## TG 17:1_34:2

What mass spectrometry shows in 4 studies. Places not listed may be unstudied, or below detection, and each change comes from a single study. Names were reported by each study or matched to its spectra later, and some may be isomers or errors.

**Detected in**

  blood serum (Bos taurus)  1 study
  blood plasma (Homo sapiens)  1 study
  blood plasma (Mus musculus)  1 study
  liver (Rattus norvegicus)  1 study

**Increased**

  long-chain triglyceride ketogenic diet vs control diet, in plasma of mice bearing WM47 human melanoma xenografts: 2.1x (n=7)